## Cyp4e2 – Cytochrome P450 4e2, Drosophila melanogaster

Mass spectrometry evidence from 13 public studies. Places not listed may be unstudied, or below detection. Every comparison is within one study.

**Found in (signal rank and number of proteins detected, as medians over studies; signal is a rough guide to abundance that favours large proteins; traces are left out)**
- prepupa [#360 of 6900 (1 study)]
- larva [#380 of 5100 (2 studies, 310 to 450)]
- flight muscle [#940 of 2200 (1 study)]
- midgut [#1000 of 1900 (2 studies, 780 to 1300)]
- whole body [#1500 of 3100 (3 studies, 740 to 2100)]
- head [#2200 of 5300 (3 studies, 1200 to 2200)]
- testis [#3100 of 5700 (1 study)]

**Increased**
- P. entomophila infection (16 h) vs uninfected, in dissected guts of adult female Drosophila melanogaster: 1.6× (n=5)

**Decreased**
- salm knockdown vs wild type, in indirect flight muscles of adult Drosophila melanogaster: 2.9× (n=2)
- POLγ exonuclease-deficient mtDNA mutator vs tamas wild-type control, in whole third instar Drosophila melanogaster larvae: 1.8× (n=4)